Yersinia pestis accD, Acetyl-coenzyme A carboxylase carboxyl transferase subunit beta [Q0WDC3]

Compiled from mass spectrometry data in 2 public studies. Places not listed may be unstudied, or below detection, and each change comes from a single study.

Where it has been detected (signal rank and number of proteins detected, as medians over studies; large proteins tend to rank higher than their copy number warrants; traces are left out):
* cultured cells | rank 87 of 1600 (1 study)
* flea proventriculus (Yersinia pestis with Xenopsylla cheopis) | rank 430 of 1300 (1 study)

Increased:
* hdfR deletion vs wild type, grown at 37 °C, in Yersinia pestis KIM10+ grown in LB broth at 37 °C to mid-exponential phase: 1.7x (n=5)